Title: Small ribosomal subunit protein eS10A (rps1001) in Schizosaccharomyces pombe

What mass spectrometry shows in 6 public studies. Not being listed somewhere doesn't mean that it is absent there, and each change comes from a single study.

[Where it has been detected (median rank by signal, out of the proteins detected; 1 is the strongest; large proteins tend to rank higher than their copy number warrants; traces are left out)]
- cultured cells  no. 270 of 1800 (4 studies, 110 to 440)

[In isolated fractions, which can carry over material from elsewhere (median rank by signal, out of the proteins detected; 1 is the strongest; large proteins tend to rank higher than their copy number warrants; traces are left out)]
- cultured cells, culture medium  no. 45 of 2800 (1 study)

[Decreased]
- Schizosaccharomyces pombe whole-cell lysates; phosphate-free medium for 4 h vs before starvation: 1.5-fold
- Schizosaccharomyces pombe whole-cell lysates; phosphate-free medium for 8 h vs before starvation: 2.4-fold
- Schizosaccharomyces pombe whole-cell lysates; phosphate-free medium for 12 h vs before starvation: 3-fold
- Schizosaccharomyces pombe whole-cell lysates; phosphate-free medium for 24 h vs before starvation: 4-fold
- culture medium of Schizosaccharomyces pombe cells grown in defined synthetic medium for 12 h; phosphate starvation for 12 h vs phosphate-replete medium: 1.7-fold (n=3)